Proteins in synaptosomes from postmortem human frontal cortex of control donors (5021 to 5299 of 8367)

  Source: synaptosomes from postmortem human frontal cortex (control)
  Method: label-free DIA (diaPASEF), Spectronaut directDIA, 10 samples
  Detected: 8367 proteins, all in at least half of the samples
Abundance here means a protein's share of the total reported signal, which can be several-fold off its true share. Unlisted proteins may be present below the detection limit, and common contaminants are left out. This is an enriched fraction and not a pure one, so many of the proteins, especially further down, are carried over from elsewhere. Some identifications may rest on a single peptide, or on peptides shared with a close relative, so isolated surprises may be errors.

Neuropilin-1 (NRP1): 10 ppm, annotated in: secreted and mitochondrion; Large ribosomal subunit protein mL48 (MRPL48): 10 ppm, annotated in: mitochondrion; Nuclear cap-binding protein subunit 2 (NCBP2): 10 ppm, annotated in: nucleus and cytoplasm; Membrane protein FAM174A (FAM174A): 10 ppm, annotated in: membrane; E3 ubiquitin-protein ligase HACE1 (HACE1): 10 ppm, annotated in: Golgi and cytoplasm; Frataxin, mitochondrial (FXN): 10 ppm, annotated in: mitochondrion and cytoplasm; Sarcosine dehydrogenase, mitochondrial (SARDH): 10 ppm, annotated in: mitochondrion; tRNA (guanine(26)-N(2))-dimethyltransferase (TRMT1): 10 ppm, annotated in: mitochondrion and nucleus; Junctional cadherin 5-associated protein (JCAD): 10 ppm, annotated in: cell junction and adherens junction; Valine--tRNA ligase, mitochondrial (VARS2): 10 ppm, annotated in: mitochondrion; Divergent protein kinase domain 1B (DIPK1B): 10 ppm, annotated in: endoplasmic reticulum; Golgin subfamily A member 5 (GOLGA5): 10 ppm, annotated in: Golgi; Protein-glutamine gamma-glutamyltransferase 2 (TGM2): 10 ppm, annotated in: cytoplasm and cytosol; Histone H2A type 1-B/E (H2AC4/H2AC25): 10 ppm, annotated in: nucleus and chromosome; Protein AMN1 homolog (AMN1): 10 ppm.
Glomulin (GLMN): 10 ppm; Ragulator complex protein LAMTOR5 (LAMTOR5): 10 ppm, annotated in: lysosome and cytoplasm; Sialidase-3 (NEU3): 10 ppm, annotated in: cell membrane and membrane; Catenin alpha-1 (CTNNA1): 10 ppm, annotated in: cytoplasm and cytoskeleton; Ephrin type-B receptor 3 (EPHB3): 10 ppm, annotated in: cell membrane and cell projection; Octanoyl-[acyl-carrier-protein]:protein N-octanoyltransferase LIPT2, mitochondrial (LIPT2): 10 ppm, annotated in: mitochondrion; Regulator of MON1-CCZ1 complex (RMC1): 10 ppm, annotated in: lysosome and late endosome membrane; Bone marrow stromal antigen 2 (BST2): 10 ppm, annotated in: Golgi and cell membrane; Stearoyl-CoA desaturase (SCD): 10 ppm, annotated in: endoplasmic reticulum; Diacylglycerol kinase eta (DGKH): 10 ppm, annotated in: cytoplasm and cell membrane; Antithrombin-III (SERPINC1): 10 ppm, annotated in: secreted and extracellular space; Magnesium-dependent phosphatase 1 (MDP1): 10 ppm; Protein FAM98C (FAM98C): 10 ppm; TGF-beta-activated kinase 1 and MAP3K7-binding protein 1 (TAB1): 10 ppm, annotated in: cytoplasm and cytosol; Nuclear pore complex protein Nup214 (NUP214): 10 ppm, annotated in: nucleus and nuclear pore complex.
Semaphorin-4F (SEMA4F): 10 ppm, annotated in: cell membrane and postsynaptic density; COMM domain-containing protein 7 (COMMD7): 10 ppm, annotated in: cytoplasmic vesicle; Ankyrin repeat and IBR domain-containing protein 1 (ANKIB1): 10 ppm; Centromere/kinetochore protein zw10 homolog (ZW10): 10 ppm, annotated in: cytoplasm and endoplasmic reticulum; Protein CLEC16A (CLEC16A): 10 ppm, annotated in: endosome membrane and lysosome; Polyphosphoinositide phosphatase (FIG4): 10 ppm, annotated in: endosome membrane; Ankyrin repeat domain-containing protein 24 (ANKRD24): 10 ppm, annotated in: cell membrane and cell projection; Acyl-coenzyme A diphosphatase NUDT19 (NUDT19): 10 ppm, annotated in: peroxisome; Dipeptidyl peptidase 9 (DPP9): 10 ppm, annotated in: cytoplasm and cytosol; Immunoglobulin kappa variable 2-29 (IGKV2-29): 10 ppm, annotated in: secreted and cell membrane; N-alpha-acetyltransferase 25, NatB auxiliary subunit (NAA25): 10 ppm, annotated in: cytoplasm; Uridine-cytidine kinase 1 (UCK1): 10 ppm; Kinesin-like protein KIF17 (KIF17): 10 ppm, annotated in: cytoplasm and cytoskeleton; BolA-like protein 1 (BOLA1): 10 ppm, annotated in: mitochondrion; Sarcospan (SSPN): 10 ppm, annotated in: cell membrane and sarcolemma.
Transmembrane protein 47 (TMEM47): 10 ppm, annotated in: membrane and cell junction; Cystathionine gamma-lyase (CTH): 10 ppm, annotated in: cytoplasm; Kininogen-1 (KNG1): 10 ppm, annotated in: secreted and extracellular space; Protein O-mannosyl-transferase TMTC3 (TMTC3): 10 ppm, annotated in: membrane and endoplasmic reticulum; Ubiquitin carboxyl-terminal hydrolase MINDY-1 (MINDY1): 10 ppm; Mothers against decapentaplegic homolog 4 (SMAD4): 10 ppm, annotated in: cytoplasm and nucleus; Leucine-rich repeat-containing protein 14 (LRRC14): 10 ppm, annotated in: cytoplasm; Small integral membrane protein 43 (SMIM43): 10 ppm, annotated in: cell membrane; D-glucuronyl C5-epimerase (GLCE): 10 ppm, annotated in: Golgi; FACT complex subunit SPT16 (SUPT16H): 10 ppm, annotated in: nucleus and chromosome; Cerebral cavernous malformations 2 protein (CCM2): 10 ppm, annotated in: cytoplasm; Leucine-rich repeat transmembrane neuronal protein 3 (LRRTM3): 10 ppm, annotated in: cell membrane and postsynaptic cell membrane; Rho-associated protein kinase 1 (ROCK1): 10 ppm, annotated in: cytoplasm and cytoskeleton; Tyrosine-protein kinase HCK (HCK): 10 ppm, annotated in: lysosome and membrane; Leucine-rich repeat and transmembrane domain-containing protein 2 (LRTM2): 10 ppm, annotated in: membrane.
FYVE, RhoGEF and PH domain-containing protein 4 (FGD4): 10 ppm, annotated in: cytoplasm and cytoskeleton; Syndecan-3 (SDC3): 9.9 ppm, annotated in: cell membrane; Regulator of nonsense transcripts 3B (UPF3B): 9.9 ppm, annotated in: nucleus and cytoplasm; Solute carrier family 35 member F1 (SLC35F1): 9.9 ppm, annotated in: cytoplasmic vesicle and secretory vesicle; GPI-anchor transamidase component PIGS (PIGS): 9.9 ppm, annotated in: endoplasmic reticulum; CTTNBP2 N-terminal-like protein (CTTNBP2NL): 9.9 ppm, annotated in: cell projection and lamellipodium; Tetratricopeptide repeat protein 28 (TTC28): 9.9 ppm, annotated in: cytoplasm and cytoskeleton; Complex I assembly factor TIMMDC1, mitochondrial (TIMMDC1): 9.9 ppm, annotated in: mitochondrion; Dermokine (DMKN): 9.9 ppm, annotated in: secreted; BOS complex subunit NOMO1 (NOMO1): 9.9 ppm, annotated in: endoplasmic reticulum; Suppressor of tumorigenicity 7 protein (ST7): 9.9 ppm, annotated in: membrane; Protein BUD31 homolog (BUD31): 9.9 ppm, annotated in: nucleus; Potassium voltage-gated channel subfamily B member 1 (KCNB1): 9.9 ppm, annotated in: cell membrane and perikaryon; RWD domain-containing protein 1 (RWDD1): 9.9 ppm; Serum amyloid A-4 protein (SAA4): 9.9 ppm, annotated in: secreted.
Geranylgeranyl pyrophosphate synthase (GGPS1): 9.9 ppm, annotated in: cytoplasm and perinuclear region; Beclin-1 (BECN1): 9.9 ppm, annotated in: cytoplasm and Golgi; Heat shock 70 kDa protein 1-like (HSPA1L): 9.9 ppm; Ankyrin repeat domain-containing protein 46 (ANKRD46): 9.9 ppm, annotated in: membrane; Integrin alpha-3 (ITGA3): 9.9 ppm, annotated in: cell membrane and cell projection; Rho guanine nucleotide exchange factor 5 (ARHGEF5): 9.9 ppm, annotated in: cytoplasm and nucleus; Zinc finger CCCH domain-containing protein 7B (ZC3H7B): 9.9 ppm, annotated in: nucleus; Cyclin-Y-like protein 1 (CCNYL1): 9.9 ppm, annotated in: cell membrane; Mothers against decapentaplegic homolog 2 (SMAD2): 9.9 ppm, annotated in: cytoplasm and nucleus; Kallikrein-6 (KLK6): 9.9 ppm, annotated in: secreted and nucleus; Prothrombin (F2): 9.8 ppm, annotated in: secreted and extracellular space; Transmembrane protein 132A (TMEM132A): 9.8 ppm, annotated in: Golgi and endoplasmic reticulum; BBSome complex member BBS5 (BBS5): 9.8 ppm, annotated in: cell projection and cilium membrane; Uncharacterized protein KIAA0930 (KIAA0930): 9.8 ppm; Inositol polyphosphate 5-phosphatase K (INPP5K): 9.8 ppm, annotated in: endoplasmic reticulum and cytoplasm.
Protein kinase C theta type (PRKCQ): 9.8 ppm, annotated in: cytoplasm and cell membrane; DET1- and DDB1-associated protein 1 (DDA1): 9.8 ppm; Phosphorylase b kinase gamma catalytic chain, skeletal muscle/heart isoform (PHKG1): 9.8 ppm; Sulfhydryl oxidase 2 (QSOX2): 9.8 ppm, annotated in: membrane and secreted; Autophagy-related protein 13 (ATG13): 9.8 ppm, annotated in: cytoplasm and cytosol; F-box only protein 38 (FBXO38): 9.8 ppm, annotated in: cytoplasm and cytosol; Mitogen-activated protein kinase 14 (MAPK14): 9.8 ppm, annotated in: cytoplasm and nucleus; Sodium leak channel NALCN (NALCN): 9.8 ppm, annotated in: cell membrane; Conserved oligomeric Golgi complex subunit 7 (COG7): 9.8 ppm, annotated in: Golgi; E3 ubiquitin-protein ligase HECTD3 (HECTD3): 9.8 ppm, annotated in: cytoplasm and perinuclear region; Transmembrane ascorbate-dependent reductase CYB561 (CYB561): 9.8 ppm, annotated in: cytoplasmic vesicle and secretory vesicle; Large ribosomal subunit protein mL51 (MRPL51): 9.8 ppm, annotated in: mitochondrion; Thyroid hormone receptor-associated protein 3 (THRAP3): 9.8 ppm, annotated in: nucleus and nucleoplasm; SH3 domain-binding protein 5-like (SH3BP5L): 9.8 ppm; Small EDRK-rich factor 2 (SERF2): 9.8 ppm.
Ubiquinol-cytochrome c reductase complex assembly factor 4 (UQCC4): 9.8 ppm, annotated in: mitochondrion; Proteasome subunit beta type-9 (PSMB9): 9.7 ppm, annotated in: cytoplasm and nucleus; Heterogeneous nuclear ribonucleoprotein U-like protein 1 (HNRNPUL1): 9.7 ppm, annotated in: nucleus; Spliceosome associated factor 3, U4/U6 recycling protein (SART3): 9.7 ppm, annotated in: nucleus and nucleoplasm; Sugar phosphate exchanger 3 (SLC37A3): 9.7 ppm, annotated in: endoplasmic reticulum and lysosome; AFG1-like ATPase (AFG1L): 9.7 ppm, annotated in: mitochondrion; Mitochondrial inner membrane protease subunit 2 (IMMP2L): 9.7 ppm, annotated in: mitochondrion; Transforming growth factor beta receptor type 3 (TGFBR3): 9.7 ppm, annotated in: cell membrane and secreted; Kinesin-like protein KIF21B (KIF21B): 9.7 ppm, annotated in: cytoplasm and cytoskeleton; Oxysterol-binding protein-related protein 3 (OSBPL3): 9.7 ppm, annotated in: endoplasmic reticulum and cytoplasm; Mitochondrial ornithine transporter 1 (SLC25A15): 9.7 ppm, annotated in: mitochondrion; 3-oxoacyl-[acyl-carrier-protein] synthase, mitochondrial (OXSM): 9.7 ppm, annotated in: mitochondrion; Gamma-tubulin complex component 3 (TUBGCP3): 9.7 ppm, annotated in: cytoplasm and cytoskeleton; La-related protein 4B (LARP4B): 9.7 ppm, annotated in: cytoplasm and cytosol; GATOR1 complex protein NPRL3 (NPRL3): 9.7 ppm, annotated in: lysosome.
RNA polymerase-associated protein RTF1 homolog (RTF1): 9.7 ppm, annotated in: nucleus and nucleoplasm; SPRY domain-containing protein 3 (SPRYD3): 9.7 ppm; Leptin receptor gene-related protein (LEPROT): 9.7 ppm, annotated in: Golgi and endosome membrane; Nuclear receptor-binding factor 2 (NRBF2): 9.7 ppm, annotated in: nucleus and cytoplasm; Netrin receptor UNC5C (UNC5C): 9.7 ppm, annotated in: cell membrane and cell surface; Son of sevenless homolog 1 (SOS1): 9.7 ppm; Lactadherin (MFGE8): 9.6 ppm, annotated in: membrane and secreted; Oxysterol-binding protein 2 (OSBP2): 9.6 ppm, annotated in: membrane and cytoplasmic vesicle; Mitogen-activated protein kinase 11 (MAPK11): 9.6 ppm, annotated in: cytoplasm and nucleus; Cullin-7 (CUL7): 9.6 ppm, annotated in: cytoplasm and cytoskeleton; Voltage-dependent calcium channel subunit alpha-2/delta-3 (CACNA2D3): 9.6 ppm, annotated in: membrane; CBP80/20-dependent translation initiation factor (CTIF): 9.6 ppm, annotated in: cytoplasm and perinuclear region; Serine palmitoyltransferase 1 (SPTLC1): 9.6 ppm, annotated in: endoplasmic reticulum; Aminoacylase-1 (ACY1): 9.6 ppm, annotated in: cytoplasm; Thyroid receptor-interacting protein 6 (TRIP6): 9.6 ppm, annotated in: cytoplasm and cytoskeleton.
Anoctamin-6 (ANO6): 9.6 ppm, annotated in: cell membrane; Leucine-rich repeat transmembrane protein FLRT2 (FLRT2): 9.6 ppm, annotated in: cell membrane and endoplasmic reticulum; Coiled-coil domain-containing protein 91 (CCDC91): 9.6 ppm, annotated in: membrane and Golgi; Inositol polyphosphate 4-phosphatase type II (INPP4B): 9.6 ppm; Methionyl-tRNA formyltransferase, mitochondrial (MTFMT): 9.6 ppm, annotated in: mitochondrion; Potassium voltage-gated channel subfamily A member 6 (KCNA6): 9.6 ppm, annotated in: cell membrane; Transcriptional repressor NF-X1 (NFX1): 9.6 ppm, annotated in: nucleus; Cytochrome c oxidase assembly protein COX16 homolog, mitochondrial (COX16): 9.6 ppm, annotated in: mitochondrion; Tyrosyl-DNA phosphodiesterase 2 (TDP2): 9.6 ppm, annotated in: nucleus and pml body; Coiled-coil domain-containing protein 134 (CCDC134): 9.6 ppm, annotated in: endoplasmic reticulum and secreted; Leucine-rich repeat and calponin homology domain-containing protein 1 (LRCH1): 9.6 ppm, annotated in: cytoplasm; Casein kinase I isoform gamma-1 (CSNK1G1): 9.6 ppm, annotated in: cytoplasm; Mitochondrial S-adenosylmethionine carrier protein (SLC25A26): 9.6 ppm, annotated in: mitochondrion; Chemokine-like protein TAFA-1 (TAFA1): 9.6 ppm, annotated in: secreted; CCR4-NOT transcription complex subunit 3 (CNOT3): 9.6 ppm, annotated in: cytoplasm and nucleus.
Bridge-like lipid transfer protein family member 3A (BLTP3A): 9.5 ppm, annotated in: late endosome; Ubiquitin carboxyl-terminal hydrolase 20 (USP20): 9.5 ppm, annotated in: cytoplasm and endoplasmic reticulum; Mapk-regulated corepressor-interacting protein 1 (MCRIP1): 9.5 ppm, annotated in: nucleus and cytoplasm; Large neutral amino acids transporter small subunit 4 (SLC43A2): 9.5 ppm, annotated in: cell membrane and basolateral cell membrane; Protein phosphatase 1G (PPM1G): 9.5 ppm, annotated in: cytoplasm and membrane; Receptor-type tyrosine-protein phosphatase R (PTPRR): 9.5 ppm, annotated in: secreted and cell membrane; Vezatin (VEZT): 9.5 ppm, annotated in: cell membrane and cell projection; CREB-regulated transcription coactivator 3 (CRTC3): 9.5 ppm, annotated in: nucleus and cytoplasm; Protein TAMALIN (TAMALIN): 9.5 ppm, annotated in: cytoplasm and perinuclear region; SPARC (SPARC): 9.5 ppm, annotated in: secreted and extracellular space; Transmembrane 6 superfamily member 1 (TM6SF1): 9.5 ppm, annotated in: lysosome; Large ribosomal subunit protein mL63 (MRPL57): 9.5 ppm, annotated in: mitochondrion; B-cell CLL/lymphoma 7 protein family member C (BCL7C): 9.5 ppm; von Willebrand factor A domain-containing protein 7 (VWA7): 9.5 ppm, annotated in: secreted; Amyloid beta A4 precursor protein-binding family B member 1-interacting protein (APBB1IP): 9.5 ppm, annotated in: cell membrane and cell projection.
Phosphoethanolamine/phosphocholine phosphatase (PHOSPHO1): 9.5 ppm, annotated in: extracellular vesicle; Tumor necrosis factor receptor superfamily member 6 (FAS): 9.5 ppm, annotated in: cell membrane and membrane raft; TBC1 domain family member 2B (TBC1D2B): 9.5 ppm, annotated in: early endosome; 5-hydroxytryptamine receptor 2A (HTR2A): 9.5 ppm, annotated in: cell membrane and cell projection; Ankyrin repeat domain-containing protein SOWAHB (SOWAHB): 9.5 ppm; Stabilin-1 (STAB1): 9.5 ppm, annotated in: membrane; R3H and coiled-coil domain-containing protein 1 (R3HCC1): 9.5 ppm; ATP-dependent RNA helicase DDX18 (DDX18): 9.5 ppm, annotated in: nucleus and nucleolus; Peptidase inhibitor 16 (PI16): 9.5 ppm, annotated in: secreted; Phosphorylase b kinase gamma catalytic chain, liver/testis isoform (PHKG2): 9.5 ppm; Barrier-to-autointegration factor (BANF1): 9.4 ppm, annotated in: nucleus and chromosome; CD2-associated protein (CD2AP): 9.4 ppm, annotated in: cytoplasm and cytoskeleton; Ceramide-1-phosphate transfer protein (CPTP): 9.4 ppm, annotated in: cytoplasm and cytosol; Probable aminopeptidase NPEPL1 (NPEPL1): 9.4 ppm; Activated CDC42 kinase 1 (TNK2): 9.4 ppm, annotated in: cell membrane and nucleus.
Alpha-N-acetylglucosaminidase (NAGLU): 9.4 ppm, annotated in: lysosome; Cadherin-6 (CDH6): 9.4 ppm, annotated in: cell membrane; Lysosomal cobalamin transport escort protein LMBD1 (LMBRD1): 9.4 ppm, annotated in: endoplasmic reticulum and lysosome; Protein misato homolog 1 (MSTO1): 9.4 ppm, annotated in: mitochondrion and cytoplasm; Antigen peptide transporter 2 (TAP2): 9.4 ppm, annotated in: endoplasmic reticulum; FAST kinase domain-containing protein 5, mitochondrial (FASTKD5): 9.4 ppm, annotated in: mitochondrion; WD repeat-containing protein 11 (WDR11): 9.4 ppm, annotated in: cytoplasm and cytoskeleton; Tomoregulin-1 (TMEFF1): 9.4 ppm, annotated in: cell membrane; Thromboxane-A synthase (TBXAS1): 9.4 ppm, annotated in: endoplasmic reticulum; Differentially expressed in FDCP 8 homolog (DEF8): 9.4 ppm; Ephrin type-A receptor 3 (EPHA3): 9.4 ppm, annotated in: cell membrane and secreted; Vesicle-associated membrane protein 7 (VAMP7): 9.4 ppm, annotated in: cytoplasmic vesicle and secretory vesicle membrane; Antiviral innate immune response effector IFIT1 (IFIT1): 9.4 ppm, annotated in: cytoplasm; 5'-3' exoribonuclease 1 (XRN1): 9.4 ppm, annotated in: cytoplasm; Dyslexia-associated protein KIAA0319 (KIAA0319): 9.4 ppm, annotated in: cell membrane and early endosome membrane.
Translation factor GUF1, mitochondrial (GUF1): 9.4 ppm, annotated in: mitochondrion; Galactose-1-phosphate uridylyltransferase (GALT): 9.4 ppm; Phosphatidylinositol 4-phosphate 3-kinase C2 domain-containing subunit alpha (PIK3C2A): 9.4 ppm, annotated in: cell membrane and cytoplasmic vesicle; Vesicle transport protein USE1 (USE1): 9.4 ppm, annotated in: endoplasmic reticulum; Large ribosomal subunit protein mL50 (MRPL50): 9.4 ppm, annotated in: mitochondrion; Alpha/beta hydrolase domain-containing protein 17A (ABHD17A): 9.4 ppm, annotated in: cell membrane and endosome membrane; Lathosterol oxidase (SC5D): 9.3 ppm, annotated in: endoplasmic reticulum; Cerebellin-4 (CBLN4): 9.3 ppm, annotated in: secreted and synapse; Cytochrome P450 4F11 (CYP4F11): 9.3 ppm, annotated in: endoplasmic reticulum and microsome membrane; Protein-S-isoprenylcysteine O-methyltransferase (ICMT): 9.3 ppm, annotated in: endoplasmic reticulum; Cell division cycle 5-like protein (CDC5L): 9.3 ppm, annotated in: nucleus and cytoplasm; Cotranscriptional regulator ARB2A (ARB2A): 9.3 ppm, annotated in: nucleus and cytoplasm; Septin-10 (SEPTIN10): 9.3 ppm, annotated in: cytoplasm and cytoskeleton; Phospholipid phosphatase-related protein type 4 (PLPPR4): 9.3 ppm, annotated in: postsynaptic density membrane; Scavenger receptor cysteine-rich type 1 protein M130 (CD163): 9.3 ppm, annotated in: secreted and cell membrane.
Four and a half LIM domains protein 3 (FHL3): 9.3 ppm, annotated in: nucleus and cytoplasm; Inosine-5'-monophosphate dehydrogenase 1 (IMPDH1): 9.3 ppm, annotated in: cytoplasm and nucleus; Rho guanine nucleotide exchange factor 17 (ARHGEF17): 9.3 ppm; CCR4-NOT transcription complex subunit 7 (CNOT7): 9.3 ppm, annotated in: nucleus and cytoplasm; Melanoma inhibitory activity protein 2 (MIA2): 9.3 ppm, annotated in: endoplasmic reticulum; Protein FRG1 (FRG1): 9.3 ppm, annotated in: nucleus and cajal body; Ras-specific guanine nucleotide-releasing factor RalGPS1 (RALGPS1): 9.3 ppm, annotated in: cytoplasm and cell membrane; Cytochrome c oxidase assembly factor 7 (COA7): 9.3 ppm, annotated in: mitochondrion; rRNA methyltransferase 2, mitochondrial (MRM2): 9.3 ppm, annotated in: mitochondrion; HLA class II histocompatibility antigen, DP beta 1 chain (HLA-DPB1): 9.3 ppm, annotated in: cell membrane and endoplasmic reticulum; Protein phosphatase PTC7 homolog (PPTC7): 9.3 ppm, annotated in: mitochondrion; Synergin gamma (SYNRG): 9.2 ppm, annotated in: cytoplasm and Golgi; Transmembrane protein 132B (TMEM132B): 9.2 ppm, annotated in: membrane; Golgi phosphoprotein 3-like (GOLPH3L): 9.2 ppm, annotated in: Golgi; TBC1 domain family member 14 (TBC1D14): 9.2 ppm, annotated in: Golgi.
Glutamate receptor ionotropic, NMDA 2A (GRIN2A): 9.2 ppm, annotated in: cell projection and dendritic spine; Splicing factor 3A subunit 1 (SF3A1): 9.2 ppm, annotated in: nucleus; Pro-cathepsin H (CTSH): 9.2 ppm, annotated in: lysosome; Protein turtle homolog B (IGSF9B): 9.2 ppm, annotated in: postsynaptic cell membrane and postsynaptic density; Dedicator of cytokinesis protein 5 (DOCK5): 9.2 ppm, annotated in: cytoplasm and cell membrane; 26S proteasome non-ATPase regulatory subunit 10 (PSMD10): 9.2 ppm, annotated in: cytoplasm and nucleus; GTPase Era, mitochondrial (ERAL1): 9.2 ppm, annotated in: mitochondrion; Transcription factor SOX-9 (SOX9): 9.2 ppm, annotated in: nucleus; Peroxisomal membrane protein PMP34 (SLC25A17): 9.2 ppm, annotated in: cytoplasm and peroxisome; Histone deacetylase complex subunit SAP18 (SAP18): 9.2 ppm, annotated in: nucleus and cytoplasm; Nucleotidyltransferase MB21D2 (MB21D2): 9.2 ppm; Multifunctional procollagen lysine hydroxylase and glycosyltransferase LH3 (PLOD3): 9.2 ppm, annotated in: rough endoplasmic reticulum and endoplasmic reticulum; Immunoglobulin kappa variable 3-20 (IGKV3-20): 9.2 ppm, annotated in: secreted and cell membrane; Zinc finger CCCH domain-containing protein 15 (ZC3H15): 9.2 ppm, annotated in: cytoplasm and nucleus; Prolyl 4-hydroxylase subunit alpha-1 (P4HA1): 9.2 ppm, annotated in: endoplasmic reticulum.
Survival motor neuron protein (SMN1): 9.2 ppm, annotated in: nucleus and gem; Adhesion G protein-coupled receptor L2 (ADGRL2): 9.2 ppm, annotated in: postsynaptic cell membrane; Bifunctional arginine demethylase and lysyl-hydroxylase JMJD6 (JMJD6): 9.1 ppm, annotated in: nucleus and nucleoplasm; Acyl-CoA-binding domain-containing protein 6 (ACBD6): 9.1 ppm, annotated in: cytoplasm and nucleus; Zinc finger ZZ-type and EF-hand domain-containing protein 1 (ZZEF1): 9.1 ppm; Alpha-galactosidase A (GLA): 9.1 ppm, annotated in: lysosome; Protein zyg-11 homolog B (ZYG11B): 9.1 ppm, annotated in: cytoplasm; Solute carrier family 12 member 7 (SLC12A7): 9.1 ppm, annotated in: cell membrane; Solute carrier organic anion transporter family member 1C1 (SLCO1C1): 9.1 ppm, annotated in: cell membrane; ATP-dependent DNA helicase Q1 (RECQL): 9.1 ppm, annotated in: nucleus; Ventricular zone-expressed PH domain-containing protein homolog 1 (VEPH1): 9.1 ppm, annotated in: cell membrane; E3 ubiquitin-protein ligase MIB1 (MIB1): 9.1 ppm, annotated in: cytoplasm and cytoskeleton; DmX-like protein 1 (DMXL1): 9.1 ppm; Regulator of G-protein signaling 4 (RGS4): 9.1 ppm; Ubiquitin carboxyl-terminal hydrolase 47 (USP47): 9.1 ppm, annotated in: cytoplasm.
Lipoyl synthase, mitochondrial (LIAS): 9.1 ppm, annotated in: mitochondrion; SLIT and NTRK-like protein 1 (SLITRK1): 9.1 ppm, annotated in: membrane and secreted; Mitochondrial ribosome-associated GTPase 1 (MTG1): 9.1 ppm, annotated in: mitochondrion; Myeloid leukemia factor 1 (MLF1): 9.1 ppm, annotated in: cytoplasm and nucleus; Volume-regulated anion channel subunit LRRC8B (LRRC8B): 9.1 ppm, annotated in: cell membrane and endoplasmic reticulum; Immunoglobulin lambda variable 1-47 (IGLV1-47): 9.1 ppm, annotated in: secreted and cell membrane; Angio-associated migratory cell protein (AAMP): 9.1 ppm, annotated in: cell membrane and cytoplasm; General transcription factor II-I (GTF2I): 9.1 ppm, annotated in: cytoplasm and nucleus; Endoribonuclease LACTB2 (LACTB2): 9.1 ppm, annotated in: mitochondrion; Tyrosine-protein phosphatase non-receptor type 13 (PTPN13): 9.1 ppm, annotated in: cytoplasm and cytoskeleton; Transcription initiation factor IIB (GTF2B): 9.1 ppm, annotated in: nucleus and chromosome; Stromal interaction molecule 2 (STIM2): 9.1 ppm, annotated in: endoplasmic reticulum; Delta-sarcoglycan (SGCD): 9 ppm, annotated in: cell membrane and sarcolemma; Glutaredoxin-2, mitochondrial (GLRX2): 9 ppm, annotated in: mitochondrion and nucleus; MOB kinase activator 3B (MOB3B): 9 ppm.
Vacuolar fusion protein CCZ1 homolog B (CCZ1B/CCZ1): 9 ppm, annotated in: lysosome; Gamma-aminobutyric acid receptor subunit delta (GABRD): 9 ppm, annotated in: cell membrane; Erbin (ERBIN): 9 ppm, annotated in: cell junction and hemidesmosome; Sodium/myo-inositol cotransporter (SLC5A3): 9 ppm, annotated in: apical cell membrane and basolateral cell membrane; Mitochondrial fission process protein 1 (MTFP1): 9 ppm, annotated in: mitochondrion; Protein RCC2 (RCC2): 9 ppm, annotated in: nucleus and nucleolus; Palmitoyltransferase ZDHHC14 (ZDHHC14): 9 ppm, annotated in: endoplasmic reticulum and Golgi; Ninjurin-2 (NINJ2): 9 ppm, annotated in: cell membrane; Protein FAM50A (FAM50A): 9 ppm, annotated in: nucleus.